Title: RH04334p (Vajk2) in Drosophila melanogaster [Q8SZM2]

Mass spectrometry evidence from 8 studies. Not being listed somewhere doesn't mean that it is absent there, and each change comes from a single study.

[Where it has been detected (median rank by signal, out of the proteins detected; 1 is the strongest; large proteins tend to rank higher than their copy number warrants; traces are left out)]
* larva | rank 260 of 5100 (2 studies, 210 to 300)
* head | rank 310 of 5300 (3 studies, 94 to 1400)
* prepupa | rank 640 of 6900 (1 study)
* female reproductive tract | rank 360 of 1700 (1 study)
* flight muscle | rank 510 of 2200 (1 study)

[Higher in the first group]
* Lsp2 RNAi vs lacZ RNAi control [adult female Drosophila melanogaster at day 4]: 1.6× (n=6)

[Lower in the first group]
* salm knockdown vs wild type [indirect flight muscles of adult Drosophila melanogaster]: 2.2× (n=2)